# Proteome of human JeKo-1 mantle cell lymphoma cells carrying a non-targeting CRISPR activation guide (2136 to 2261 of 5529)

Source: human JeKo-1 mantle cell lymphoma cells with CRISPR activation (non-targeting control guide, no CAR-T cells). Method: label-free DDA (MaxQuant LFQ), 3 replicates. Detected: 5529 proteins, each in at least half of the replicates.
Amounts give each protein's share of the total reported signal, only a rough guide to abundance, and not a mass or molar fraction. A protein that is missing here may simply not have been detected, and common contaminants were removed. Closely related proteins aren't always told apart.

RALA (Ras-related protein Ral-A) [P11233]: 49 ppm; USP28 (Ubiquitin carboxyl-terminal hydrolase 28) [Q96RU2]: 48 ppm; ARHGAP9 (Rho GTPase-activating protein 9) [Q9BRR9]: 48 ppm; ADO (2-aminoethanethiol dioxygenase) [Q96SZ5]: 48 ppm; EIF2B5 (Translation initiation factor eIF2B subunit epsilon) [Q13144]: 48 ppm; MYO5A (Unconventional myosin-Va) [Q9Y4I1]: 48 ppm; RPUSD2 (Pseudouridylate synthase RPUSD2) [Q8IZ73]: 48 ppm; NHP2 (H/ACA ribonucleoprotein complex subunit 2) [Q9NX24]: 48 ppm; TIPRL (TIP41-like protein) [O75663]: 48 ppm; PPP4R2 (Serine/threonine-protein phosphatase 4 regulatory subunit 2) [Q9NY27]: 48 ppm; PPWD1 (Peptidylprolyl isomerase domain and WD repeat-containing protein 1) [Q96BP3]: 48 ppm; TTC9C (Tetratricopeptide repeat protein 9C) [Q8N5M4]: 48 ppm; MOGS (Mannosyl-oligosaccharide glucosidase) [Q13724]: 48 ppm; UBE2G1 (Ubiquitin-conjugating enzyme E2 G1) [P62253]: 48 ppm; PUS1 (Pseudouridylate synthase 1 homolog) [Q9Y606]: 48 ppm; RCOR1 (REST corepressor 1) [Q9UKL0]: 48 ppm; SRSF4 (Serine/arginine-rich splicing factor 4) [Q08170]: 48 ppm; GSK3A (Glycogen synthase kinase-3 alpha) [P49840]: 48 ppm; DNAJB11 (DnaJ homolog subfamily B member 11) [Q9UBS4]: 48 ppm; MRPS27 (Small ribosomal subunit protein mS27) [Q92552]: 47 ppm; RPL37 (Large ribosomal subunit protein eL37) [P61927]: 47 ppm; HMBS (Porphobilinogen deaminase) [P08397]: 47 ppm; ZNF451 (E3 SUMO-protein ligase ZNF451) [Q9Y4E5]: 47 ppm; RBBP6 (E3 ubiquitin-protein ligase RBBP6) [Q7Z6E9]: 47 ppm; DPF2 (Zinc finger protein ubi-d4) [Q92785]: 47 ppm; BLNK (B-cell linker protein) [Q8WV28]: 47 ppm; NUDCD3 (NudC domain-containing protein 3) [Q8IVD9]: 47 ppm.
CTDP1 (RNA polymerase II subunit A C-terminal domain phosphatase) [Q9Y5B0]: 47 ppm; STAG1 (Cohesin subunit SA-1) [Q8WVM7]: 47 ppm; ALDH1B1 (Aldehyde dehydrogenase X, mitochondrial) [P30837]: 47 ppm; MRPS30 (Large ribosomal subunit protein mL65) [Q9NP92]: 47 ppm; UBR1 (E3 ubiquitin-protein ligase UBR1) [Q8IWV7]: 47 ppm; TRIP13 (Pachytene checkpoint protein 2 homolog) [Q15645]: 47 ppm; PEPD (Xaa-Pro dipeptidase) [P12955]: 47 ppm; MRPL39 (Large ribosomal subunit protein mL39) [Q9NYK5]: 47 ppm; SMAP (Small acidic protein) [O00193]: 47 ppm; EEA1 (Early endosome antigen 1) [Q15075]: 47 ppm; ACSS1 (Acetyl-coenzyme A synthetase 2-like, mitochondrial) [Q9NUB1]: 47 ppm; FECH (Ferrochelatase, mitochondrial) [P22830]: 47 ppm; ERC1 (ELKS/Rab6-interacting/CAST family member 1) [Q8IUD2]: 47 ppm; MX2 (Interferon-induced GTP-binding protein Mx2) [P20592]: 46 ppm; PACSIN2 (Protein kinase C and casein kinase substrate in neurons protein 2) [Q9UNF0]: 46 ppm; PSMG2 (Proteasome assembly chaperone 2) [Q969U7]: 46 ppm; IMP4 (U3 small nucleolar ribonucleoprotein protein IMP4) [Q96G21]: 46 ppm; RRP15 (RRP15-like protein) [Q9Y3B9]: 46 ppm; RCN2 (Reticulocalbin-2) [Q14257]: 46 ppm; KEAP1 (Kelch-like ECH-associated protein 1) [Q14145]: 46 ppm; RNPS1 (RNA-binding protein with serine-rich domain 1) [Q15287]: 46 ppm; PDCL3 (Phosducin-like protein 3) [Q9H2J4]: 46 ppm; UBQLN4 (Ubiquilin-4) [Q9NRR5]: 46 ppm; AARS2 (Alanine--tRNA ligase, mitochondrial) [Q5JTZ9]: 46 ppm; NRBP1 (Nuclear receptor-binding protein) [Q9UHY1]: 46 ppm; MBD3 (Methyl-CpG-binding domain protein 3) [O95983]: 46 ppm; ZC3H6 (Zinc finger CCCH domain-containing protein 6) [P61129]: 46 ppm.
NUBP1 (Cytosolic Fe-S cluster assembly factor NUBP1) [P53384]: 46 ppm; MPI (Mannose-6-phosphate isomerase) [P34949]: 46 ppm; PPP1R9B (Neurabin-2) [Q96SB3]: 45 ppm; FAM162A (Protein FAM162A) [Q96A26]: 45 ppm; DERA (Deoxyribose-phosphate aldolase) [Q9Y315]: 45 ppm; SMS (Spermine synthase) [P52788]: 45 ppm; PLEKHA2 (Pleckstrin homology domain-containing family A member 2) [Q9HB19]: 45 ppm; UPF2 (Regulator of nonsense transcripts 2) [Q9HAU5]: 45 ppm; ALDH6A1 (Methylmalonate-semialdehyde/malonate-semialdehyde dehydrogenase [acylating], mitochondrial) [Q02252]: 45 ppm; PRKRA (Interferon-inducible double-stranded RNA-dependent protein kinase activator A) [O75569]: 45 ppm; PITHD1 (PITH domain-containing protein 1) [Q9GZP4]: 45 ppm; MRPS2 (Small ribosomal subunit protein uS2m) [Q9Y399]: 45 ppm; PTPN23 (Tyrosine-protein phosphatase non-receptor type 23) [Q9H3S7]: 45 ppm; ZMYND8 (MYND-type zinc finger-containing chromatin reader ZMYND8) [Q9ULU4]: 45 ppm; SPCS3 (Signal peptidase complex subunit 3) [P61009]: 45 ppm; POLR1B (DNA-directed RNA polymerase I subunit RPA2) [Q9H9Y6]: 45 ppm; NOL8 (Nucleolar protein 8) [Q76FK4]: 45 ppm; CD48 (CD48 antigen) [P09326]: 45 ppm; RPAP1 (RNA polymerase II-associated protein 1) [Q9BWH6]: 45 ppm; CDK9 (Cyclin-dependent kinase 9) [P50750]: 45 ppm; TES (Testin) [Q9UGI8]: 45 ppm; WASF2 (Actin-binding protein WASF2) [Q9Y6W5]: 45 ppm; VPS36 (Vacuolar protein-sorting-associated protein 36) [Q86VN1]: 45 ppm; LMCD1 (LIM and cysteine-rich domains protein 1) [Q9NZU5]: 45 ppm; DTD1 (D-aminoacyl-tRNA deacylase 1) [Q8TEA8]: 45 ppm; KLHDC4 (Kelch domain-containing protein 4) [Q8TBB5]: 45 ppm; PURA (Transcriptional activator protein Pur-alpha) [Q00577]: 45 ppm.
PIK3R4 (Phosphoinositide 3-kinase regulatory subunit 4) [Q99570]: 44 ppm; AHCTF1 (Protein ELYS) [Q8WYP5]: 44 ppm; DCTD (Deoxycytidylate deaminase) [P32321]: 44 ppm; SRPRB (Signal recognition particle receptor subunit beta) [Q9Y5M8]: 44 ppm; REXO4 (RNA exonuclease 4) [Q9GZR2]: 44 ppm; NMI (N-myc-interactor) [Q13287]: 44 ppm; TIMM8A (Mitochondrial import inner membrane translocase subunit Tim8 A) [O60220]: 44 ppm; STAT3 (Signal transducer and activator of transcription 3) [P40763]: 44 ppm; GPT2 (Alanine aminotransferase 2) [Q8TD30]: 44 ppm; SQSTM1 (Sequestosome-1) [Q13501]: 44 ppm; PTBP2 (Polypyrimidine tract-binding protein 2) [Q9UKA9]: 44 ppm; TACO1 (Translational activator of cytochrome c oxidase 1) [Q9BSH4]: 44 ppm; SAP30BP (SAP30-binding protein) [Q9UHR5]: 44 ppm; GTF3C3 (General transcription factor 3C polypeptide 3) [Q9Y5Q9]: 44 ppm; BASP1 (Brain acid soluble protein 1) [P80723]: 44 ppm; CHMP4A (Charged multivesicular body protein 4a) [Q9BY43]: 44 ppm; ISG20L2 (Interferon-stimulated 20 kDa exonuclease-like 2) [Q9H9L3]: 44 ppm; CDKAL1 (Threonylcarbamoyladenosine tRNA methylthiotransferase) [Q5VV42]: 44 ppm; GABPA (GA-binding protein alpha chain) [Q06546]: 44 ppm; RBBP5 (Retinoblastoma-binding protein 5) [Q15291]: 44 ppm; WDR55 (WD repeat-containing protein 55) [Q9H6Y2]: 43 ppm; PPOX (Protoporphyrinogen oxidase) [P50336]: 43 ppm; ACTR10 (Actin-related protein 10) [Q9NZ32]: 43 ppm; WDR4 (tRNA (guanine-N(7)-)-methyltransferase non-catalytic subunit WDR4) [P57081]: 43 ppm; CD47 (Leukocyte surface antigen CD47) [Q08722]: 43 ppm; KIF22 (Kinesin-like protein KIF22) [Q14807]: 43 ppm; ISOC2 (Isochorismatase domain-containing protein 2) [Q96AB3]: 43 ppm.
CTSZ (Cathepsin Z) [Q9UBR2]: 43 ppm; NCLN (BOS complex subunit NCLN) [Q969V3]: 43 ppm; NSA2 (Ribosome biogenesis protein NSA2 homolog) [O95478]: 43 ppm; LIMS1 (LIM and senescent cell antigen-like-containing domain protein 1) [P48059]: 43 ppm; GIT2 (ARF GTPase-activating protein GIT2) [Q14161]: 43 ppm; KLC4 (Kinesin light chain 4) [Q9NSK0]: 43 ppm; WIPF1 (WAS/WASL-interacting protein family member 1) [O43516]: 43 ppm; GSN (Gelsolin) [P06396]: 43 ppm; ELF1 (ETS-related transcription factor Elf-1) [P32519]: 43 ppm; KDM2A (Lysine-specific demethylase 2A) [Q9Y2K7]: 43 ppm; ATP2B1 (Plasma membrane calcium-transporting ATPase 1) [P20020]: 43 ppm; CPT1A (Carnitine O-palmitoyltransferase 1, liver isoform) [P50416]: 43 ppm; PRCP (Lysosomal Pro-X carboxypeptidase) [P42785]: 43 ppm; NDUFA7 (NADH dehydrogenase [ubiquinone] 1 alpha subcomplex subunit 7) [O95182]: 43 ppm; PRIM2 (DNA primase large subunit) [P49643]: 43 ppm; ALDH4A1 (Delta-1-pyrroline-5-carboxylate dehydrogenase, mitochondrial) [P30038]: 43 ppm; NUDT1 (Oxidized purine nucleoside triphosphate hydrolase) [P36639]: 43 ppm; TPX2 (Targeting protein for Xklp2) [Q9ULW0]: 43 ppm.